# cysM Cysteine synthase, Bordetella pertussis

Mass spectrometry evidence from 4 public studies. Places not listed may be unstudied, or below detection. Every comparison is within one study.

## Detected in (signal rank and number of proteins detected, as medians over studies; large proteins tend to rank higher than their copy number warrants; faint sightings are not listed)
  cultured cells	no. 480 of 1500 (4 studies, 340 to 860)

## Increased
  iron-depleted vs iron-replete medium, hfq mutant — Bordetella pertussis Tohama I cultured in Steiner-Scholte medium — 2.2x (n=4)

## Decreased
  hfq deletion vs wild type, both in iron-replete medium — Bordetella pertussis Tohama I cultured in Steiner-Scholte medium — 1.6x (n=4)